**Proteome of lumbar spinal cord from 12-month-old wild-type mice (rows 1–406 of 7318)**

Lumbar spinal cord was taken from wild-type laboratory mice at 12 months of age, lysed in SDS and analysed by isobaric-tag quantitative proteomics. These animals served as controls for mouse lines engineered to model the C9orf72 repeat expansion that causes ALS and frontotemporal dementia.

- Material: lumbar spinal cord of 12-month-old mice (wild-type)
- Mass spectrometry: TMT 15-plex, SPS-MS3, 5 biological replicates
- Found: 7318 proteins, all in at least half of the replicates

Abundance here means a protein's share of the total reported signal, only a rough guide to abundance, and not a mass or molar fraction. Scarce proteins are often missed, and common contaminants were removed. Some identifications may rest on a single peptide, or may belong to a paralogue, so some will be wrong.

1. Mbp – Myelin basic protein: 30000 ppm
2. Plp1 – Myelin proteolipid protein: 18000 ppm
3. Tuba4a – Tubulin alpha-4A chain: 15000 ppm
4. Mpz – Myelin protein P0: 12000 ppm
5. Cnp – 2',3'-cyclic-nucleotide 3'-phosphodiesterase: 11000 ppm
6. Gapdh – Glyceraldehyde-3-phosphate dehydrogenase: 11000 ppm
7. Nefl – Neurofilament light polypeptide: 9800 ppm
8. Tubb3 – Tubulin beta-3 chain: 9200 ppm
9. Tubb5 – Tubulin beta-5 chain: 9000 ppm
10. Actb – Actin, cytoplasmic 1: 8800 ppm
11. Nefm – Neurofilament medium polypeptide: 8600 ppm
12. Tuba1a – Tubulin alpha-1A chain: 8500 ppm
13. Gfap – Glial fibrillary acidic protein: 8400 ppm
14. Atp5f1a – ATP synthase F(1) complex subunit alpha, mitochondrial: 7200 ppm
15. Atp1a3 – Sodium/potassium-transporting ATPase subunit alpha-3: 6500 ppm
16. Nefh – Neurofilament heavy polypeptide: 6500 ppm
17. Ckb – Creatine kinase B-type: 6400 ppm
18. Hspa8 – Heat shock cognate 71 kDa protein: 5900 ppm
19. Dpysl2 – Dihydropyrimidinase-related protein 2: 5700 ppm
20. Ywhae – 14-3-3 protein epsilon: 5700 ppm
21. Cldn11 – Claudin-11: 5600 ppm
22. Ina – Alpha-internexin: 5300 ppm
23. Aldoc – Fructose-bisphosphate aldolase C: 5300 ppm
24. Ppia – Peptidyl-prolyl cis-trans isomerase A: 5000 ppm
25. Eno2 – Gamma-enolase: 4800 ppm
26. Mog – Myelin-oligodendrocyte glycoprotein: 4600 ppm
27. Atp5f1b – ATP synthase F(1) complex catalytic subunit beta, mitochondrial: 4500 ppm
28. Slc25a4 – ADP/ATP translocase 1: 4500 ppm
29. Ldhb – L-lactate dehydrogenase B chain: 4400 ppm
30. Atp1b1 – Sodium/potassium-transporting ATPase subunit beta-1: 4300 ppm
31. Aco2 – Aconitate hydratase, mitochondrial: 4100 ppm
32. Sod1 – Superoxide dismutase [Cu-Zn]: 4100 ppm
33. Ca2 – Carbonic anhydrase 2: 4000 ppm
34. Mdh1 – Malate dehydrogenase, cytoplasmic: 4000 ppm
35. Tubb2a – Tubulin beta-2A chain: 3700 ppm
36. Eef1a1 – Elongation factor 1-alpha 1: 3700 ppm
37. Atp1a2 – Sodium/potassium-transporting ATPase subunit alpha-2: 3700 ppm
38. Pgk1 – Phosphoglycerate kinase 1: 3700 ppm
39. H4c1 – Histone H4: 3600 ppm
40. Aldoa – Fructose-bisphosphate aldolase A: 3600 ppm
41. H2bc18 – Histone H2B type 2-B: 3500 ppm
42. H3-5 – Histone H3.3C: 3500 ppm
43. Pkm – Pyruvate kinase PKM: 3400 ppm
44. Mdh2 – Malate dehydrogenase, mitochondrial: 3300 ppm
45. Eno1 – Alpha-enolase: 3100 ppm
46. Tpi1 – Triosephosphate isomerase: 3100 ppm
47. Tubb4a – Tubulin beta-4A chain: 3100 ppm
48. Gnao1 – Guanine nucleotide-binding protein G(o) subunit alpha: 3000 ppm
49. Pgam1 – Phosphoglycerate mutase 1: 3000 ppm
50. Stxbp1 – Syntaxin-binding protein 1: 3000 ppm
51. Mtco2 – Cytochrome c oxidase subunit 2: 2900 ppm
52. Gnb1 – Guanine nucleotide-binding protein G(I)/G(S)/G(T) subunit beta-1: 2900 ppm
53. Glud1 – Glutamate dehydrogenase 1, mitochondrial: 2900 ppm
54. Nsf – Vesicle-fusing ATPase: 2800 ppm
55. Ywhag – 14-3-3 protein gamma: 2700 ppm
56. Hba – Hemoglobin subunit alpha: 2700 ppm
57. Atp5mj – ATP synthase F(0) complex subunit j, mitochondrial: 2600 ppm
58. Slc25a5 – ADP/ATP translocase 2: 2600 ppm
59. Rps27a – Ubiquitin-ribosomal protein eS31 fusion protein: 2600 ppm
60. Atp1b2 – Sodium/potassium-transporting ATPase subunit beta-2: 2500 ppm
61. Hk1 – Hexokinase-1: 2500 ppm
62. Anxa5 – Annexin A5: 2500 ppm
63. Gstm1 – Glutathione S-transferase Mu 1: 2500 ppm
64. Got1 – Aspartate aminotransferase, cytoplasmic: 2500 ppm
65. Ywhaz – 14-3-3 protein zeta/delta: 2500 ppm
66. Glul – Glutamine synthetase: 2500 ppm
67. Prdx5 – Peroxiredoxin-5, mitochondrial: 2400 ppm
68. Uchl1 – Ubiquitin carboxyl-terminal hydrolase isozyme L1: 2400 ppm
69. Acta2 – Actin, aortic smooth muscle: 2300 ppm
70. Park7 – Parkinson disease protein 7 homolog: 2300 ppm
71. Atp5if1 – ATPase inhibitor, mitochondrial: 2300 ppm
72. Got2 – Aspartate aminotransferase, mitochondrial: 2300 ppm
73. Slc25a3 – Solute carrier family 25 member 3: 2300 ppm
74. Gpi – Glucose-6-phosphate isomerase: 2200 ppm
75. Hist2h2aa1 – Histone H2A type 2-A: 2200 ppm
76. Cycs – Cytochrome c, somatic: 2100 ppm
77. Cs – Citrate synthase, mitochondrial: 2100 ppm
78. Vdac1 – Non-selective voltage-gated ion channel VDAC1: 2100 ppm
79. Uqcrc1 – Cytochrome b-c1 complex subunit 1, mitochondrial: 2100 ppm
80. Ndufa4 – Cytochrome c oxidase subunit NDUFA4: 2000 ppm
81. Nme1 – Nucleoside diphosphate kinase A: 2000 ppm
82. H1-2 – Histone H1.2: 2000 ppm
83. Prdx2 – Peroxiredoxin-2: 1900 ppm
84. Atp6v1a – V-type proton ATPase catalytic subunit A: 1900 ppm
85. Dnm1 – Dynamin-1: 1900 ppm
86. Sod2 – Superoxide dismutase [Mn], mitochondrial: 1900 ppm
87. Ckmt1 – Creatine kinase U-type, mitochondrial: 1800 ppm
88. Hsp90ab1 – Heat shock protein HSP 90-beta: 1800 ppm
89. Stx1b – Syntaxin-1B: 1700 ppm
90. Prdx6 – Peroxiredoxin-6: 1700 ppm
91. Hint1 – Adenosine 5'-monophosphoramidase HINT1: 1700 ppm
92. Prx – Periaxin: 1700 ppm
93. Rac1 – Ras-related C3 botulinum toxin substrate 1: 1700 ppm
94. Pebp1 – Phosphatidylethanolamine-binding protein 1: 1700 ppm
95. Prdx1 – Peroxiredoxin-1: 1700 ppm
96. Cltc – Clathrin heavy chain 1: 1700 ppm
97. Cend1 – Cell cycle exit and neuronal differentiation protein 1: 1600 ppm
98. Pygb – Glycogen phosphorylase, brain form: 1600 ppm
99. Anxa6 – Annexin A6: 1600 ppm
100. Sptan1 – Spectrin alpha chain, non-erythrocytic 1: 1600 ppm
101. Cox4i1 – Cytochrome c oxidase subunit 4 isoform 1, mitochondrial: 1600 ppm
102. Hsp90aa1 – Heat shock protein HSP 90-alpha: 1600 ppm
103. Vim – Vimentin: 1500 ppm
104. Vdac2 – Non-selective voltage-gated ion channel VDAC2: 1500 ppm
105. Cox6b1 – Cytochrome c oxidase subunit 6B1: 1500 ppm
106. Idh3a – Isocitrate dehydrogenase [NAD] subunit alpha, mitochondrial: 1500 ppm
107. Vdac3 – Non-selective voltage-gated ion channel VDAC3: 1500 ppm
108. Pdha1 – Pyruvate dehydrogenase E1 component subunit alpha, somatic form, mitochondrial: 1500 ppm
109. Atp5mc2 – ATP synthase F(0) complex subunit C2, mitochondrial: 1500 ppm
110. Tuba8 – Tubulin alpha-8 chain: 1500 ppm
111. Abat – 4-aminobutyrate aminotransferase, mitochondrial: 1500 ppm
112. Hspd1 – 60 kDa heat shock protein, mitochondrial: 1500 ppm
113. Idh3g – Isocitrate dehydrogenase [NAD] subunit gamma 1, mitochondrial: 1400 ppm
114. Hspe1 – 10 kDa heat shock protein, mitochondrial: 1400 ppm
115. Tppp – Tubulin polymerization-promoting protein: 1400 ppm
116. Atp5f1c – ATP synthase F(1) complex subunit gamma, mitochondrial: 1400 ppm
117. Tppp3 – Tubulin polymerization-promoting protein family member 3: 1400 ppm
118. Fyn – Tyrosine-protein kinase Fyn: 1400 ppm
119. Thy1 – Thy-1 membrane glycoprotein: 1400 ppm
120. Atp5pd – ATP synthase peripheral stalk subunit d, mitochondrial: 1300 ppm
121. Dlst – Dihydrolipoyllysine-residue succinyltransferase component of 2-oxoglutarate dehydrogenase complex, mitochondrial: 1300 ppm
122. Vamp2 – Vesicle-associated membrane protein 2: 1300 ppm
123. Sucla2 – Succinate--CoA ligase [ADP-forming] subunit beta, mitochondrial: 1300 ppm
124. Sptbn1 – Spectrin beta chain, non-erythrocytic 1: 1300 ppm
125. Cfl1 – Cofilin-1: 1300 ppm
126. Uqcrc2 – Cytochrome b-c1 complex subunit 2, mitochondrial: 1300 ppm
127. Atp1a1 – Sodium/potassium-transporting ATPase subunit alpha-1: 1300 ppm
128. Atp6v1b2 – V-type proton ATPase subunit B, brain isoform: 1200 ppm
129. Atp5po – ATP synthase peripheral stalk subunit OSCP, mitochondrial: 1200 ppm
130. Epb41l2 – Band 4.1-like protein 2: 1200 ppm
131. Pfn1 – Profilin-1: 1200 ppm
132. Arhgdia – Rho GDP-dissociation inhibitor 1: 1200 ppm
133. Vsnl1 – Visinin-like protein 1: 1200 ppm
134. Sirt2 – NAD-dependent protein deacetylase sirtuin-2: 1200 ppm
135. Snap25 – Synaptosomal-associated protein 25: 1200 ppm
136. Pvalb – Parvalbumin alpha: 1200 ppm
137. Septin7 – Septin-7: 1200 ppm
138. Pacsin1 – Protein kinase C and casein kinase substrate in neurons protein 1: 1200 ppm
139. Hapln2 – Hyaluronan and proteoglycan link protein 2: 1200 ppm
140. Uqcrfs1 – Cytochrome b-c1 complex subunit Rieske, mitochondrial: 1200 ppm
141. Nptn – Neuroplastin: 1200 ppm
142. Dlat – Dihydrolipoyllysine-residue acetyltransferase component of pyruvate dehydrogenase complex, mitochondrial: 1200 ppm
143. Rtn1 – Reticulon-1: 1200 ppm
144. Ncam1 – Neural cell adhesion molecule 1: 1200 ppm
145. Calb2 – Calretinin: 1200 ppm
146. Slc4a4 – Electrogenic sodium bicarbonate cotransporter 1: 1200 ppm
147. Syn1 – Synapsin-1: 1200 ppm
148. Gdi1 – Rab GDP dissociation inhibitor alpha: 1100 ppm
149. Ndrg2 – Protein NDRG2: 1100 ppm
150. Fabp5 – Fatty acid-binding protein 5: 1100 ppm
151. Rhog – Rho-related GTP-binding protein RhoG: 1100 ppm
152. Tkt – Transketolase: 1100 ppm
153. Syp – Synaptophysin: 1100 ppm
154. Slc1a2 – Excitatory amino acid transporter 2: 1100 ppm
155. Epb41l3 – Band 4.1-like protein 3: 1100 ppm
156. Atp6v1e1 – V-type proton ATPase subunit E 1: 1100 ppm
157. Camk2g – Calcium/calmodulin-dependent protein kinase type II subunit gamma: 1000 ppm
158. Gja1 – Gap junction alpha-1 protein: 1000 ppm
159. Basp1 – Brain acid soluble protein 1: 1000 ppm
160. Uba1 – Ubiquitin-like modifier-activating enzyme 1: 1000 ppm
161. Mag – Myelin-associated glycoprotein: 1000 ppm
162. Atp5pb – ATP synthase peripheral stalk subunit b, mitochondrial: 1000 ppm
163. Ywhaq – 14-3-3 protein theta: 1000 ppm
164. Pgm1 – Phosphoglucomutase-1: 1000 ppm
165. Rtn3 – Reticulon-3: 970 ppm
166. Tpm3 – Tropomyosin alpha-3 chain: 970 ppm
167. Stmn1 – Stathmin: 970 ppm
168. Map1b – Microtubule-associated protein 1B: 960 ppm
169. Pygm – Glycogen phosphorylase, muscle form: 960 ppm
170. Tagln3 – Transgelin-3: 940 ppm
171. Ywhah – 14-3-3 protein eta: 940 ppm
172. Pdhb – Pyruvate dehydrogenase E1 component subunit beta, mitochondrial: 930 ppm
173. Bcas1 – Breast carcinoma-amplified sequence 1 homolog: 930 ppm
174. Qdpr – Dihydropteridine reductase: 920 ppm
175. Rab11b – Ras-related protein Rab-11B: 920 ppm
176. Dpysl3 – Dihydropyrimidinase-related protein 3: 920 ppm
177. Cyc1 – Cytochrome c1, heme protein, mitochondrial: 920 ppm
178. Slc6a11 – Sodium- and chloride-dependent GABA transporter 3: 910 ppm
179. Atp2b2 – Plasma membrane calcium-transporting ATPase 2: 900 ppm
180. Ap2m1 – AP-2 complex subunit mu: 900 ppm
181. Syt2 – Synaptotagmin-2: 880 ppm
182. Ncdn – Neurochondrin: 880 ppm
183. Cisd1 – CDGSH iron-sulfur domain-containing protein 1: 870 ppm
184. Qrsl1 – Glutamyl-tRNA(Gln) amidotransferase subunit A, mitochondrial: 860 ppm
185. Acot7 – Cytosolic acyl coenzyme A thioester hydrolase: 850 ppm
186. Mt3 – Metallothionein-3: 850 ppm
187. Prph – Peripherin: 850 ppm
188. Map6 – Microtubule-associated protein 6: 850 ppm
189. Eef1a2 – Elongation factor 1-alpha 2: 840 ppm
190. Pfkm – ATP-dependent 6-phosphofructokinase, muscle type: 840 ppm
191. Gatd3 – Glutamine amidotransferase-like class 1 domain-containing protein 3, mitochondrial: 840 ppm
192. Atp5f1e – ATP synthase F(1) complex subunit epsilon, mitochondrial: 830 ppm
193. Tubb4b – Tubulin beta-4B chain: 830 ppm
194. Cct4 – T-complex protein 1 subunit delta: 820 ppm
195. Tnr – Tenascin-R: 810 ppm
196. Suclg1 – Succinate--CoA ligase [ADP/GDP-forming] subunit alpha, mitochondrial: 810 ppm
197. Cntn1 – Contactin-1: 800 ppm
198. Atp5mg – ATP synthase F(0) complex subunit g, mitochondrial: 800 ppm
199. Clta – Clathrin light chain A: 780 ppm
200. Hspa12a – Heat shock 70 kDa protein 12A: 780 ppm
201. Pgk2 – Phosphoglycerate kinase 2: 770 ppm
202. Sncb – Beta-synuclein: 770 ppm
203. Tspan2 – Tetraspanin-2: 770 ppm
204. Unc45a – Protein unc-45 homolog A: 760 ppm
205. Dld – Dihydrolipoyl dehydrogenase, mitochondrial: 760 ppm
206. Vcp – Transitional endoplasmic reticulum ATPase: 750 ppm
207. Slc6a5 – Sodium- and chloride-dependent glycine transporter 2: 750 ppm
208. Nme2 – Nucleoside diphosphate kinase B: 750 ppm
209. Atp5f1d – ATP synthase F(1) complex subunit delta, mitochondrial: 740 ppm
210. Nfasc – Neurofascin: 740 ppm
211. Sh3bgrl3 – SH3 domain-binding glutamic acid-rich-like protein 3: 740 ppm
212. Cox5b – Cytochrome c oxidase subunit 5B, mitochondrial: 740 ppm
213. Dynll1 – Dynein light chain 1, cytoplasmic: 730 ppm
214. Auh – Methylglutaconyl-CoA hydratase, mitochondrial: 730 ppm
215. Nt5c3b – 7-methylguanosine phosphate-specific 5'-nucleotidase: 730 ppm
216. Gnb2 – Guanine nucleotide-binding protein G(I)/G(S)/G(T) subunit beta-2: 730 ppm
217. Mif – Macrophage migration inhibitory factor: 730 ppm
218. Hnrnpa2b1 – Heterogeneous nuclear ribonucleoproteins A2/B1: 730 ppm
219. Ndufs1 – NADH-ubiquinone oxidoreductase 75 kDa subunit, mitochondrial: 720 ppm
220. Tf – Serotransferrin: 710 ppm
221. Map2 – Microtubule-associated protein 2: 700 ppm
222. Rpl15 – Large ribosomal subunit protein eL15: 700 ppm
223. Gpd1 – Glycerol-3-phosphate dehydrogenase [NAD(+)], cytoplasmic: 700 ppm
224. Slc2a1 – Solute carrier family 2, facilitated glucose transporter member 1: 690 ppm
225. Igsf8 – Immunoglobulin superfamily member 8: 690 ppm
226. Eef1g – Elongation factor 1-gamma: 690 ppm
227. Napb – Beta-soluble NSF attachment protein: 690 ppm
228. Slc25a11 – Mitochondrial 2-oxoglutarate/malate carrier protein: 690 ppm
229. Ndufs3 – NADH dehydrogenase [ubiquinone] iron-sulfur protein 3, mitochondrial: 690 ppm
230. Calm1 – Calmodulin-1: 690 ppm
231. Stip1 – Stress-induced-phosphoprotein 1: 690 ppm
232. Hapln1 – Hyaluronan and proteoglycan link protein 1: 680 ppm
233. Vamp1 – Vesicle-associated membrane protein 1: 680 ppm
234. Ogdh – 2-oxoglutarate dehydrogenase complex component E1: 680 ppm
235. Taldo1 – Transaldolase: 670 ppm
236. Immt – MICOS complex subunit Mic60: 670 ppm
237. Hsp90b1 – Endoplasmin: 670 ppm
238. Dbi – Acyl-CoA-binding protein: 670 ppm
239. Hspa9 – Stress-70 protein, mitochondrial: 670 ppm
240. Col6a1 – Collagen alpha-1(VI) chain: 670 ppm
241. Sdha – Succinate dehydrogenase [ubiquinone] flavoprotein subunit, mitochondrial: 670 ppm
242. Ldha – L-lactate dehydrogenase A chain: 660 ppm
243. Rab6a – Ras-related protein Rab-6A: 660 ppm
244. Cotl1 – Coactosin-like protein: 660 ppm
245. Aars1 – Alanine--tRNA ligase, cytoplasmic: 660 ppm
246. Agap3 – Arf-GAP with GTPase, ANK repeat and PH domain-containing protein 3: 650 ppm
247. Tufm – Elongation factor Tu, mitochondrial: 650 ppm
248. Rab1a – Ras-related protein Rab-1A: 650 ppm
249. Sncg – Gamma-synuclein: 650 ppm
250. Grhpr – Glyoxylate reductase/hydroxypyruvate reductase: 650 ppm
251. Septin8 – Septin-8: 650 ppm
252. Rida – 2-iminobutanoate/2-iminopropanoate deaminase: 650 ppm
253. Rgs7 – Regulator of G-protein signaling 7: 650 ppm
254. Msn – Moesin: 640 ppm
255. Mobp – Myelin-associated oligodendrocyte basic protein: 640 ppm
256. Fbxo2 – F-box only protein 2: 630 ppm
257. Gnai2 – Guanine nucleotide-binding protein G(i) subunit alpha-2: 630 ppm
258. Fth1 – Ferritin heavy chain: 630 ppm
259. Ywhab – 14-3-3 protein beta/alpha: 620 ppm
260. Serpinb1b – Leukocyte elastase inhibitor B: 620 ppm
261. Psat1 – Phosphoserine aminotransferase: 620 ppm
262. Uqcrb – Cytochrome b-c1 complex subunit 7: 620 ppm
263. Anxa2 – Annexin A2: 620 ppm
264. Ndrg1 – Protein NDRG1: 620 ppm
265. Sh3gl2 – Endophilin-A1: 620 ppm
266. Ndufs7 – NADH dehydrogenase [ubiquinone] iron-sulfur protein 7, mitochondrial: 610 ppm
267. Rufy3 – Protein RUFY3: 610 ppm
268. Acat1 – Acetyl-CoA acetyltransferase, mitochondrial: 610 ppm
269. Hadhb – Trifunctional enzyme subunit beta, mitochondrial: 610 ppm
270. Ap2b1 – AP-2 complex subunit beta: 610 ppm
271. Phb1 – Prohibitin 1: 610 ppm
272. Serpina1a – Alpha-1-antitrypsin 1-1: 610 ppm
273. H1-4 – Histone H1.4: 610 ppm
274. Hadha – Trifunctional enzyme subunit alpha, mitochondrial: 610 ppm
275. Gnaq – Guanine nucleotide-binding protein G(q) subunit alpha: 600 ppm
276. Rhoa – Transforming protein RhoA: 600 ppm
277. Gstp1 – Glutathione S-transferase P 1: 600 ppm
278. Glo1 – Lactoylglutathione lyase: 590 ppm
279. Hspa4l – Heat shock 70 kDa protein 4L: 590 ppm
280. Gstm5 – Glutathione S-transferase Mu 5: 590 ppm
281. Pcbp1 – Poly(rC)-binding protein 1: 590 ppm
282. Ap2a1 – AP-2 complex subunit alpha-1: 590 ppm
283. Apoa1 – Apolipoprotein A-I: 580 ppm
284. Add1 – Alpha-adducin: 580 ppm
285. Pafah1b2 – Platelet-activating factor acetylhydrolase IB subunit alpha2: 580 ppm
286. Canx – Calnexin: 580 ppm
287. Nipsnap1 – Protein NipSnap homolog 1: 580 ppm
288. Mapre3 – Microtubule-associated protein RP/EB family member 3: 580 ppm
289. Bcan – Brevican core protein: 580 ppm
290. Hnrnpa3 – Heterogeneous nuclear ribonucleoprotein A3: 580 ppm
291. Ndufa9 – NADH dehydrogenase [ubiquinone] 1 alpha subcomplex subunit 9, mitochondrial: 570 ppm
292. Uqcrh – Cytochrome b-c1 complex subunit 6, mitochondrial: 570 ppm
293. Bin1 – Myc box-dependent-interacting protein 1: 570 ppm
294. Cadm4 – Cell adhesion molecule 4: 570 ppm
295. Cand1 – Cullin-associated NEDD8-dissociated protein 1: 570 ppm
296. Dync1h1 – Cytoplasmic dynein 1 heavy chain 1: 560 ppm
297. Acaa2 – 3-ketoacyl-CoA thiolase, mitochondrial: 560 ppm
298. Dnm3 – Dynamin-3: 560 ppm
299. Pura – Transcriptional activator protein Pur-alpha: 560 ppm
300. Cox5a – Cytochrome c oxidase subunit 5A, mitochondrial: 560 ppm
301. Wdr1 – WD repeat-containing protein 1: 550 ppm
302. Cdc42 – Cell division control protein 42 homolog: 550 ppm
303. Lgi3 – Leucine-rich repeat LGI family member 3: 550 ppm
304. Atp2a2 – Sarcoplasmic/endoplasmic reticulum calcium ATPase 2: 550 ppm
305. Aspa – Aspartoacylase: 550 ppm
306. Ahcyl1 – S-adenosylhomocysteine hydrolase-like protein 1: 550 ppm
307. Prkaca – cAMP-dependent protein kinase catalytic subunit alpha: 540 ppm
308. Lgals1 – Galectin-1: 540 ppm
309. Atp6v0a1 – V-type proton ATPase 116 kDa subunit a 1: 540 ppm
310. Hnrnpu – Heterogeneous nuclear ribonucleoprotein U: 540 ppm
311. Slc12a5 – Solute carrier family 12 member 5: 540 ppm
312. Sv2a – Synaptic vesicle glycoprotein 2A: 540 ppm
313. Akr1b1 – Aldo-keto reductase family 1 member B1: 540 ppm
314. Serpinb1a – Leukocyte elastase inhibitor A: 540 ppm
315. Slc6a9 – Sodium- and chloride-dependent glycine transporter 1: 530 ppm
316. Map1a – Microtubule-associated protein 1A: 530 ppm
317. Ak1 – Adenylate kinase isoenzyme 1: 530 ppm
318. Pitpna – Phosphatidylinositol transfer protein alpha isoform: 530 ppm
319. Aldh5a1 – Succinate-semialdehyde dehydrogenase, mitochondrial: 530 ppm
320. Cplx1 – Complexin-1: 520 ppm
321. Snap91 – Clathrin coat assembly protein AP180: 520 ppm
322. Dynll2 – Dynein light chain 2, cytoplasmic: 520 ppm
323. Pdhx – Pyruvate dehydrogenase protein X component, mitochondrial: 520 ppm
324. Hdhd2 – Haloacid dehalogenase-like hydrolase domain-containing protein 2: 520 ppm
325. Rph3a – Rabphilin-3A: 520 ppm
326. Sdhb – Succinate dehydrogenase [ubiquinone] iron-sulfur subunit, mitochondrial: 520 ppm
327. Ppp3ca – Protein phosphatase 3 catalytic subunit alpha: 510 ppm
328. Myl12b – Myosin regulatory light chain 12B: 510 ppm
329. Vapb – Vesicle-associated membrane protein-associated protein B: 510 ppm
330. Eif4h – Eukaryotic translation initiation factor 4H: 510 ppm
331. Myh10 – Myosin-10: 510 ppm
332. Atp1b3 – Sodium/potassium-transporting ATPase subunit beta-3: 510 ppm
333. Slc25a12 – Electrogenic aspartate/glutamate antiporter SLC25A12, mitochondrial: 510 ppm
334. Ddt – D-dopachrome decarboxylase: 510 ppm
335. Cfl2 – Cofilin-2: 510 ppm
336. Septin4 – Septin-4: 500 ppm
337. Asrgl1 – Isoaspartyl peptidase/L-asparaginase: 500 ppm
338. Acsbg1 – Long-chain-fatty-acid--CoA ligase ACSBG1: 500 ppm
339. Fh – Fumarate hydratase, mitochondrial: 500 ppm
340. Farsa – Phenylalanine--tRNA ligase alpha subunit: 490 ppm
341. Plec – Plectin: 490 ppm
342. Gmpr – GMP reductase 1: 490 ppm
343. Stard3 – StAR-related lipid transfer protein 3: 490 ppm
344. Arf1 – ADP-ribosylation factor 1: 490 ppm
345. Cbr1 – Carbonyl reductase [NADPH] 1: 490 ppm
346. Gjc2 – Gap junction gamma-2 protein: 490 ppm
347. Aldh2 – Aldehyde dehydrogenase, mitochondrial: 490 ppm
348. H2bc26 – Histone H2B type 3-B: 490 ppm
349. Mapk3 – Mitogen-activated protein kinase 3: 480 ppm
350. Gdi2 – Rab GDP dissociation inhibitor beta: 480 ppm
351. Txn – Thioredoxin: 480 ppm
352. Pdxk – Pyridoxal kinase: 480 ppm
353. Vat1l – Synaptic vesicle membrane protein VAT-1 homolog-like: 480 ppm
354. Cct8 – T-complex protein 1 subunit theta: 480 ppm
355. Pcmt1 – Protein-L-isoaspartate(D-aspartate) O-methyltransferase: 480 ppm
356. Ube2n – Ubiquitin-conjugating enzyme E2 N: 480 ppm
357. Echs1 – Enoyl-CoA hydratase, mitochondrial: 480 ppm
358. Ndufs6 – NADH dehydrogenase [ubiquinone] iron-sulfur protein 6, mitochondrial: 470 ppm
359. Ndufa10 – NADH dehydrogenase [ubiquinone] 1 alpha subcomplex subunit 10, mitochondrial: 470 ppm
360. Arhgap39 – Rho GTPase-activating protein 39: 470 ppm
361. Ndufs8 – NADH dehydrogenase [ubiquinone] iron-sulfur protein 8, mitochondrial: 470 ppm
362. Ndufa12 – NADH dehydrogenase [ubiquinone] 1 alpha subcomplex subunit 12: 470 ppm
363. Gna13 – Guanine nucleotide-binding protein subunit alpha-13: 470 ppm
364. Hspa5 – Endoplasmic reticulum chaperone BiP: 470 ppm
365. Cadps – Calcium-dependent secretion activator 1: 460 ppm
366. Bcl11b – B-cell lymphoma/leukemia 11B: 460 ppm
367. Mapt – Microtubule-associated protein tau: 460 ppm
368. Rtn4 – Reticulon-4: 460 ppm
369. Pfkp – ATP-dependent 6-phosphofructokinase, platelet type: 460 ppm
370. Fscn1 – Fascin: 460 ppm
371. Scrn1 – Secernin-1: 450 ppm
372. Pdia3 – Protein disulfide-isomerase A3: 450 ppm
373. Rab10 – Ras-related protein Rab-10: 450 ppm
374. Etfa – Electron transfer flavoprotein subunit alpha, mitochondrial: 450 ppm
375. Gsta4 – Glutathione S-transferase A4: 450 ppm
376. Gsn – Gelsolin: 450 ppm
377. Slc12a2 – Solute carrier family 12 member 2: 450 ppm
378. Arl8a – ADP-ribosylation factor-like protein 8A: 450 ppm
379. Phb2 – Prohibitin-2: 450 ppm
380. Ppp2r1a – Serine/threonine-protein phosphatase 2A 65 kDa regulatory subunit A alpha isoform: 450 ppm
381. Gpd2 – Glycerol-3-phosphate dehydrogenase, mitochondrial: 450 ppm
382. Lap3 – Cytosol aminopeptidase: 450 ppm
383. Sema4d – Semaphorin-4D: 440 ppm
384. Ptpa – Serine/threonine-protein phosphatase 2A activator: 440 ppm
385. Ddah1 – N(G),N(G)-dimethylarginine dimethylaminohydrolase 1: 440 ppm
386. Adh5 – Alcohol dehydrogenase class-3: 440 ppm
387. Gltp – Glycolipid transfer protein: 440 ppm
388. Eef2 – Elongation factor 2: 440 ppm
389. Fasn – Fatty acid synthase: 440 ppm
390. Csrp1 – Cysteine and glycine-rich protein 1: 440 ppm
391. Acyp2 – Acylphosphatase-2: 440 ppm
392. Prdx3 – Thioredoxin-dependent peroxide reductase, mitochondrial: 430 ppm
393. Vapa – Vesicle-associated membrane protein-associated protein A: 430 ppm
394. Gng12 – Guanine nucleotide-binding protein G(I)/G(S)/G(O) subunit gamma-12: 430 ppm
395. Rps10 – Small ribosomal subunit protein eS10: 430 ppm
396. Snca – Alpha-synuclein: 430 ppm
397. Gpm6b – Neuronal membrane glycoprotein M6-b: 430 ppm
398. Rab3a – Ras-related protein Rab-3A: 430 ppm
399. Cyrib – CYFIP-related Rac1 interactor B: 430 ppm
400. Atp6v1g2 – V-type proton ATPase subunit G 2: 430 ppm
401. Hspa4 – Heat shock 70 kDa protein 4: 430 ppm
402. Npepps – Puromycin-sensitive aminopeptidase: 430 ppm
403. Phgdh – D-3-phosphoglycerate dehydrogenase: 430 ppm
404. Ermn – Ermin: 430 ppm
405. Slc3a2 – Amino acid transporter heavy chain SLC3A2: 430 ppm
406. Gnas – Guanine nucleotide-binding protein G(s) subunit alpha isoforms short: 430 ppm

Myelin proteins (Mbp, Plp1, Cnp, Mog, Cldn11) dominate the top of the list, alongside tubulins and all three neurofilament chains, reflecting the large share of white matter and axons in spinal cord. Myelin protein P0 (Mpz) is a peripheral-nerve myelin protein and most likely comes from attached nerve roots. Hemoglobin and albumin reflect blood remaining in the tissue.